Title: MMP1223 (Conserved hypothetical archaeal protein) in Methanococcus maripaludis

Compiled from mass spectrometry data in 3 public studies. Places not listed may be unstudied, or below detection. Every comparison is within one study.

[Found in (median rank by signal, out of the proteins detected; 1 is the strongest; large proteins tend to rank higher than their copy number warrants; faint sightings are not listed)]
cultured cells; #300 of 730 (3 studies, 240 to 330)
cultured cells (Methanococcus maripaludis with Desulfovibrio vulgaris); #940 of 3000 (1 study)

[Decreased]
HR2 coculture sample 1000 vs ancestral coculture — syntrophic coculture of Methanococcus maripaludis and Desulfovibrio vulgaris — 1.8-fold (n=5)